**Chaetomium thermophilum Pentafunctional AROM polypeptide (CTHT_0008860)**

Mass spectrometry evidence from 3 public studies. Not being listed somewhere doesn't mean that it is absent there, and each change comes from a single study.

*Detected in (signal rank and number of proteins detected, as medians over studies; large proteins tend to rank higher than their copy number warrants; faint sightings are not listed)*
- mycelium [rank 91 of 3700 (1 study)]
- cultured cells [rank 720 of 5000 (1 study)]

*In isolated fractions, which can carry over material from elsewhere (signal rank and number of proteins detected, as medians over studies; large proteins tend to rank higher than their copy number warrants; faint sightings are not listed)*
- cultured cells, high-molecular-weight SEC fractions [rank 240 of 3000 (1 study)]